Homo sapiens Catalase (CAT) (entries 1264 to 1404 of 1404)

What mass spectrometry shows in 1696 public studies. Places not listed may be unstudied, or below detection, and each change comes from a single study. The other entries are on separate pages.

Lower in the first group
* laser-microdissected epithelial cells from human fallopian tube lesions and high-grade serous carcinoma | STIL vs FOXJ1-negative epithelium | 1.5-fold (n=8)
* laser-microdissected epithelial cells from human fallopian tube lesions and high-grade serous carcinoma | invasive carcinoma vs FOXJ1-negative epithelium | 2.1-fold (n=6)
* human HCT116 colorectal cancer cells | BRG1 knockout after 8 months vs early time point | 1.3-fold (n=2)
* human HCT116 colorectal carcinoma cells | auranofin vs untreated control | 2.5-fold (n=3)
* human HCT116 colorectal cancer cells | CSC-enriched spheroids in serum-free 3D culture vs adherent parental cells in serum-containing medium | 2.4-fold (n=3)
* human HEK293 cells | SDHA knockout vs control | 1.5-fold (n=3)
* human HEK293T cells | MLN4924 vs DMSO in complete medium | 1.6-fold (n=4)
* human Hep3B hepatoma cells with endogenous PNPLA3 (HiBiT-tagged) | PNPLA3-I148M vs wild-type PNPLA3 | 1.5-fold (n=8)
* human Hep3B hepatoma cells with endogenous PNPLA3 (HiBiT-tagged) | PNPLA3-I148M vs wild-type PNPLA3, both treated with oleic acid for 16 h | 1.5-fold (n=8)
* hepatic progenitor cells (day 9 of differentiation) derived from human embryonic stem cells | HNF4A DNA-binding domain deletion vs wild type, at day 9 | 7.3-fold (n=4)
* hepatic progenitor cells (day 9 of differentiation) derived from human embryonic stem cells | HNF4A SUMO consensus motif mutant (K365R, D367A) vs wild type, at day 9 | 3.1-fold (n=4)
* immature hepatocytes (day 16 of differentiation) derived from human embryonic stem cells | HNF4A DNA-binding domain deletion vs wild type, at day 16 | 24-fold (n=4)
* 3D spheroids of primary human hepatocytes | two weeks vs one week in culture, untreated | 1.7-fold (n=3)
* human HT-1080 cells | NCGC-6782 (1 µM, 24 h) vs DMSO | 1.6-fold (n=4)
* ionizing radiation-induced senescent human hTERT RPE-1 cells | PRDX6 siRNA vs non-targeting siRNA, in senescent cells | 1.8-fold (n=8)
* laser-microdissected inner epidermis (excluding stratum corneum) of human skin biopsies | lesional psoriasis skin vs healthy control skin | 1.9-fold (n=8)
* macrophages differentiated from human induced pluripotent stem cells | IFNγ plus LPS vs IL-4 (48 h) | 1.8-fold (n=3)
* human Ff-I01 iPSCs differentiated into hepatocyte-like cells in 2D culture | day 4 of differentiation vs day 0 iPSCs | 1.6-fold (n=2)
* human Ff-I01 iPSCs differentiated into hepatocyte-like cells in 2D culture | day 9 of differentiation vs day 0 iPSCs | 1.4-fold (n=3)
* human JeKo-1 mantle cell lymphoma cells with CRISPR activation | CTL019 CAR-T cells (3 days) vs no CAR-T cells, non-targeting control | 1.6-fold (n=3)
* human K029A melanoma cells | chronic BRAF-inhibitor resistant vs parental, both DMSO-treated | 1.9-fold (n=3)
* human K562 cells with SNORD127 gene inactivated | PMA vs untreated, in SNORD127-inactivated cells | 1.8-fold (n=3)
* human K562 cells with SNORD98 gene inactivated | PMA vs untreated, in SNORD98-inactivated cells | 1.7-fold (n=4)
* formalin-fixed paraffin-embedded kidney explant tissue from humans | diabetic kidney disease vs non-diseased kidney | 1.5-fold (n=5)
* kidney organoids differentiated from human induced pluripotent stem cells | day 34 vs day 22 of differentiation | 2.1-fold (n=3)
* liver tissue from patients with hepatocellular carcinoma | hepatocellular carcinoma tumor vs adjacent non-tumor tissue | 2.9-fold (n=124)
* liver tissue of hepatocellular carcinoma patients | hepatocellular carcinoma tumor vs matched adjacent non-tumor tissue | 3.1-fold (n=8)
* formalin-fixed paraffin-embedded liver tissue from patients with hepatocellular carcinoma | lymphocyte-rich hepatocellular carcinoma vs adjacent normal tissue | 2-fold (n=13)
* RIPA-soluble protein fraction of human liver tissue | severe alcohol-related hepatitis vs healthy liver | 3.2-fold (n=11)
* RIPA-soluble protein fraction of human liver tissue | alcohol-related cirrhosis vs healthy liver | 1.8-fold (n=11)
* RIPA-soluble protein fraction of human liver tissue | severe alcohol-related hepatitis vs alcohol-related cirrhosis | 1.7-fold (n=12)
* RIPA-insoluble protein fraction of human liver tissue | severe alcohol-related hepatitis vs healthy liver | 2.4-fold (n=11)
* surgically resected lung tissue from lung adenocarcinoma patients | lung adenocarcinoma vs matched adjacent normal lung | 3.7-fold (n=22)
* lung tissue of non-small cell lung cancer patients | lung tumor vs normal tumor-adjacent tissue | 3.2-fold (n=25)
* insoluble ECM fraction of human lung tissue | idiopathic pulmonary fibrosis vs non-ILD control | 4.8-fold (n=5)
* membrane proteins from human lung adenocarcinoma cell lines | CL1-5 cell line vs CL1-0 cell line | quantified only in CL1-0 (n=3)
* monocyte-derived myeloid cells from healthy human blood donors vs monocytes from healthy human blood donors | M1 macrophages vs monocytes | 3.1-fold (n=3)
* monocyte-derived myeloid cells from healthy human blood donors vs monocytes from healthy human blood donors | M2 macrophages vs monocytes | 2.4-fold (n=3)
* FACS-sorted red-labelled human MCF10A breast epithelial cells | coculture with M1B26 cells (bulk red cells) vs MCF10A cells alone | 1.7-fold (n=5)
* human MCF7 breast cancer cells | long-term estrogen-deprived (LTED) vs parental, both serum-starved and unstimulated | 1.6-fold (n=3)
* human MDA-MB-231 triple-negative breast cancer cells | TR-57 (150 nM, 48 h) vs DMSO vehicle | 2.7-fold (n=11)
* human MDA-MB-231BR breast cancer cells | Plasmax vs DMEM culture medium | quantified only in DMEM (n=3)
* human MDA-MB-435 cells | CPYPP (10 µM, 24 h) vs untreated | 1.5-fold (n=2)
* human MKL-1 Merkel cell carcinoma cells | TA shRNA knockdown vs wild type (10 days) | 2.6-fold (n=3)
* monocyte-derived myeloid cells from healthy human blood donors | CAF-induced MDSC vs immature dendritic cells | 1.9-fold (n=3)
* human PaTu-8902 pancreatic cancer cells | 5 uM brequinar (7 days) vs DMSO | 1.6-fold (n=3)
* human PC-3 prostate cancer cells | long-term zinc treatment vs untreated | 2.1-fold (n=3)
* laser-microdissected cells from formalin-fixed prostate tissue of a patient with signet ring cell carcinoma | signet ring carcinoma cells vs non-cancerous epithelial cells | 3.1-fold (n=3)
* hemoglobin-depleted erythrocyte ghosts from human donor blood | blood frozen at -80 °C for 21 days vs fresh, ghosts | 37-fold (n=3)
* erythrocyte membrane vesicles extruded from ghosts of human donor erythrocytes | blood frozen at -80 °C for 21 days vs fresh, extruded vesicles | 40-fold (n=3)
* human induced pluripotent stem cell-derived retinal pigment epithelium monolayers | 12 h after enzymatic dissociation vs undissociated monolayer | 1.9-fold (n=3)
* human induced pluripotent stem cell-derived retinal pigment epithelium monolayers | 48 h after enzymatic dissociation vs undissociated monolayer | 2.1-fold (n=3)
* saliva of adults with stage III grade C periodontitis | 1 month after non-surgical periodontal treatment vs before treatment | 1.5-fold (n=10)
* human SH-SY5Y neuroblastoma cells | retinoic acid then retinoic acid plus TPA in 3% FBS for 6 days vs undifferentiated | 1.6-fold (n=3)
* skin biopsies of human volunteers and psoriasis patients | lesional vs normally looking skin of psoriasis patients | 2-fold (n=5)
* formalin-fixed paraffin-embedded soft tissue sarcoma tumours from patients | synovial sarcoma vs undifferentiated pleomorphic sarcoma | 1.9-fold (n=8)
* in vitro stimulated primary human T cells | chronic vs acute stimulation at day 6 | 1.7-fold (n=3)
* human U1 promonocytic cells latently infected with HIV-1 | prostratin vs untreated | 1.5-fold (n=3)
* human U251 glioblastoma cells under continuous temozolomide treatment | temozolomide for 21 days vs untreated | 1.8-fold (n=5)
* human U-2 OS osteosarcoma cells | CPSF6 knockdown vs non-silencing control, both at 37 °C | 2-fold (n=4)
* human U-2 OS osteosarcoma cells | CPSF6 knockdown vs non-silencing control, both at 32 °C | 1.7-fold (n=4)
* human U-2 OS osteosarcoma cells | CPSF6 knockdown vs non-silencing control, both at 39 °C | 2.1-fold (n=4)
* culture supernatant of human U937 cells | TNF plus Smac mimetic plus IDN-6556 (7 h) vs untreated | 2.2-fold (n=4)
* primary human umbilical vein endothelial cells (HUVEC) | 1 mM glyoxal (48 h) vs untreated | 1.6-fold (n=4)
* human UM-Chor1 chordoma cells expressing Cas9 | TBXT-inhibiting DARPin D4 vs control DARPin E3_5, both with non-targeting sgRNA | 2.9-fold (n=3)
* human UM-Chor1 chordoma cells expressing Cas9 | TBXT-inhibiting DARPin D4 vs control DARPin E3_5, both with IGFBP3 knockout | 3.1-fold (n=3)

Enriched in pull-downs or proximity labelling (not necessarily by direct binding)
* anti-His pull-downs from human A549 lung carcinoma cells transfected with GFP-His-tagged constructs | NCAP-GFP-His pull-down vs GFP-His alone, both untreated | 51-fold (n=3)
* anti-HA pull-downs of ER-enriched post-mitochondrial fractions from human A549 cells | calnexin-HA pull-down vs untagged-cell pull-down, mock-infected | 3.9-fold (n=6)
* lysosome immunoprecipitates (LysoIP, HA-tagged) from patient-derived glioblastoma stem-like cells vs FLAG-tag control immunoprecipitates from patient-derived glioblastoma stem-like cells | HA lysosome IP vs FLAG control IP, both DMSO-treated | 2.4-fold (n=4)
* streptavidin pull-downs of APEX2-biotinylated proteins from human HEK293T cells | lysosomal APEX2 (LAMP1) vs cytosolic APEX2 (NES) | 5-fold (n=3)
* human HEK293T cells expressing EMC3-mScarlet epitope-tag constructs | ER-tag anti-HA IP vs control-tag IP | 74-fold (n=3)
* anti-FLAG pull-downs from human HEK293T cells | NUDT5-3xFlag pull-down vs untagged control pull-down | 2-fold (n=3, technical repeats)
* anti-GFP pull-downs from human iPSC-derived neurons | P525L FUS-eGFP pull-down vs untargeted control pull-down | 6.3-fold (n=3)
* primary human M2 macrophages differentiated from monocytes with M-CSF, probe pull-downs | pac-17-HDHA probe with UV vs without UV | 2.4-fold (n=3)
* KMT2A-rearranged B-cell precursor acute lymphoblastic leukemia patient-derived xenograft cells isolated from spleens of NSG mice | surface biotinylation pull-down vs non-biotinylated control | 4-fold (n=11)
* anti-FLAG pull-downs from human RCC4 cells | Flag-VHL pull-down vs control pull-down | 2.9-fold (n=3)
* anti-ARID1A co-immunoprecipitations from human UROtsa urothelial cells | ARID1A antibody pull-down vs IgG control | 3.5-fold (n=3)

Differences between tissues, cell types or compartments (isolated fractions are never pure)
* Homo sapiens | embryonal carcinoma cells vs foreskin fibroblasts | 53-fold lower (n=3)
* Homo sapiens extracellular vesicles | adipocyte-fraction EVs vs stromal vascular fraction EVs | 3.1-fold lower (n=11)
* Homo sapiens | primary adipocytes vs stromal vascular fraction | 1.7-fold higher (n=7)
* guanidine-HCl extracts of thoracic aortic aneurysm tissue from patients | anion exchange early peak vs protein extract | 1.9-fold lower (n=3)
* guanidine-HCl extracts of thoracic aortic aneurysm tissue from patients | heparin cation exchange peak vs protein extract | 2.2-fold lower (n=4)
* extracellular vesicles isolated by density gradient from postmortem brain tissue of individuals with Alzheimer's disease | density fraction 4 (endo-lysosomal-enriched EVs) vs fraction 1 (plasma membrane-enriched EVs) | 1.8-fold lower (n=8)
* extracellular vesicles isolated by density gradient from postmortem brain tissue of individuals with Alzheimer's disease | density fraction 7 (mitochondria-enriched EVs) vs fraction 4 (endo-lysosomal-enriched EVs) | 2.1-fold higher (n=8)
* archival FFPE triple-negative breast cancer tissue, laser-microdissected cellular neighborhoods | immune-enriched vs tumor-enriched cellular neighborhood | 3.4-fold higher (n=4)
* Homo sapiens CD4+ T cells | nucleus vs cytosol, resting cells | 2.6-fold lower (n=3)
* FACS-sorted cells from human cerebral organoids carrying a DCX-YFP reporter | DCX-YFP high vs DCX-YFP negative cells, time point 1 | 4.9-fold lower (n=3)
* Homo sapiens cultured cells | nucleus vs cytoplasm in mock-infected cells | 47-fold lower (n=4)
* conditioned medium of human DiFi colorectal cancer cells | exomeres vs extracellular vesicle pellet, 2D culture | quantified only in Exomere 2D (n=3)
* conditioned medium of human DiFi colorectal cancer cells | exomeres vs extracellular vesicle pellet, 3D culture | 4-fold higher (n=3)
* conditioned medium of human DiFi colorectal cancer cells grown in a 3D hollow-fiber bioreactor | heavy EVs vs small EVs | quantified only in Heavy EVs (n=4)
* conditioned medium of human DiFi colorectal cancer cells grown in a 3D hollow-fiber bioreactor | non-vesicular fraction vs small EVs | quantified only in Non-vesicular (n=4)
* Homo sapiens | embryonic stem cells vs foreskin fibroblasts | quantified only in Fibroblasts (n=3)
* laser-capture microdissected formalin-fixed lung tissue from humans | epithelium overlying fibroblastic foci vs IPF alveoli | 1.7-fold lower (n=11)
* laser-microdissected epithelial cells from human fallopian tube lesions and high-grade serous carcinoma | FOXJ1-positive vs FOXJ1-negative epithelium | 1.6-fold higher (n=25)
* laser-capture microdissected formalin-fixed lung tissue from humans | fibroblastic foci vs IPF alveoli | 3.1-fold lower (n=12)
* Homo sapiens | fibroblasts vs iPSCs | 4.1-fold higher (n=3)
* Homo sapiens | foreskin fibroblasts vs H9 embryonic stem cells | 4.3-fold higher (n=3)
* Homo sapiens | foreskin fibroblasts vs HS980 embryonic stem cells | 2.4-fold higher (n=3)
* Homo sapiens foreskin fibroblasts | nuclear vs cytoplasmic fraction, mock-infected | 4.5-fold lower (n=3)
* Homo sapiens | immortalized HCMEC/D3 cells vs primary HBMVEC | 1.6-fold lower (n=3)
* Homo sapiens HEK293F cells | nuclear fraction vs cytoplasmic fraction | 4-fold lower (n=4)
* human HEK293T cells expressing cleavable epitope-tagged REEP5 | microsomes vs cell lysate | 2.2-fold higher (n=3)
* human HEK293T cells expressing cleavable epitope-tagged SEC61b | microsomes vs cell lysate | 2-fold higher (n=3)
* Homo sapiens | hepatic stellate cells vs hepatocytes | 49-fold lower (n=3)
* Homo sapiens | HepG2 cells vs PH5CH hepatocytes | 10-fold higher (n=3)
* Homo sapiens | HLE cells vs PH5CH hepatocytes | 3.6-fold higher (n=3)
* Homo sapiens | HT-29 cells vs iPSCs | 5.2-fold higher (n=3)
* Homo sapiens | Huh-7 Lunet hepatoma cells vs HEK293 cells | 4.9-fold higher (n=4)
* Homo sapiens | HUVECs vs iPSCs | 7-fold higher (n=3)
* Homo sapiens | hiPS cells vs HEK293 cells, both carrying inducible KRAB-dCas9 | 15-fold lower (n=3)
* Homo sapiens iPSC-derived cortical neurons | neurites vs somata, wild-type ZNF804A | 4.7-fold lower (n=5)
* extracellular vesicles from conditioned medium of human Jurkat cells | 100,000 g pellet vs 10,000 g pellet | 1.7-fold lower (n=3)
* Homo sapiens | KURAMOCHI vs NIHOVCAR3 cells | 4.3-fold lower (n=6)
* Homo sapiens | KURAMOCHI vs CAOV3 cells | 1.6-fold lower (n=6)
* Homo sapiens | liver sinusoidal endothelial cells vs hepatocytes | 55-fold lower (n=3)
* laser-microdissected formalin-fixed paraffin-embedded lung sections from people with idiopathic pulmonary fibrosis | blood vessels vs alveoli | 3.2-fold lower (n=3)
* Homo sapiens | MCF-7 vs HEK293 cells | 2.7-fold higher (n=3)
* extracellular vesicles from human MDA-MB-231 breast cancer cells | MoVes vs small EVs | 19-fold higher (n=3)
* Homo sapiens | monocytes vs CD8+ T cells | 3.9-fold higher (n=4)
* serum-free conditioned medium of human MRC5 lung fibroblasts | extracellular vesicle fraction vs soluble factor fraction | 4.3-fold higher (n=5)
* Homo sapiens | hSYN1::dTomato+ neurons vs SOX2::EGFP+ progenitors at day 40 | 1.4-fold lower (n=3)
* Homo sapiens | hSYN1::dTomato+ neurons vs SOX2::EGFP+ progenitors at day 90 | 1.3-fold lower (n=3)
* Homo sapiens | islets vs exocrine tissue, non-pregnant | 2.2-fold lower (n=6)
* Homo sapiens | PC3 vs 22RV1 cells, both vehicle controls in full medium | 2.4-fold lower (n=2)
* Homo sapiens prefrontal cortex | large EVs vs small EVs, both from non-demented controls | 2.3-fold lower (n=3, technical repeats)
* Homo sapiens | red blood cells vs dermal interstitial fluid | 30-fold higher (n=5)
* Homo sapiens | RKO cells vs iPSCs | 1.6-fold higher (n=3)
* Homo sapiens cell surface | RS4;11 B-ALL cells vs EBV B lymphoblastoid cells | 4.6-fold higher (n=3)
* Homo sapiens | subacromial bursa vs supraspinatus tendon | 3.1-fold higher (n=7)
* Homo sapiens trophectoderm stem cells | extruded nanovesicles vs whole cell lysate | 2.6-fold higher (n=5)
* Homo sapiens trophectoderm stem cells | extracellular vesicles vs whole cell lysate | 2.7-fold lower (n=6)
* laser-microdissected formalin-fixed post-mortem human brain tissue | white matter vs cortex in control brain | 1.7-fold higher (n=3)

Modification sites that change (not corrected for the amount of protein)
* K105 acetylation (P04040): human HAP1 cells | HDAC3 knockout with catalytically inactive HDAC3 vs wild type | 2.3-fold lower (n=3)
* K23 acetylation (P04040): human HAP1 cells | HDAC3 knockout with catalytically inactive HDAC3 vs wild type | 1.5-fold lower (n=3)
* K233 acetylation (P04040): human HAP1 cells | HDAC3 knockout with catalytically inactive HDAC3 vs wild type | 2.7-fold lower (n=3)
* K237 acetylation (P04040): human HAP1 cells | HDAC3 knockout with catalytically inactive HDAC3 vs wild type | 2-fold lower (n=3)
* K38 acetylation (P04040): human HAP1 cells | HDAC3 knockout with catalytically inactive HDAC3 vs wild type | 1.7-fold lower (n=3)
* K477 ubiquitylation (GlyGly on lysine) (P04040): left atrial appendage tissue of patients undergoing cardiac valve surgery | atrial fibrillation vs sinus rhythm | 1.5-fold lower (n=3)
* K499 acetylation (P04040): human HAP1 cells | HDAC3 knockout with catalytically inactive HDAC3 vs wild type | 1.6-fold lower (n=3)
* S515 phosphorylation (P04040): human PANC-1 pancreatic carcinoma cells | vvDD-IL2 vaccinia virus infection vs mock | 1.4-fold higher (n=4)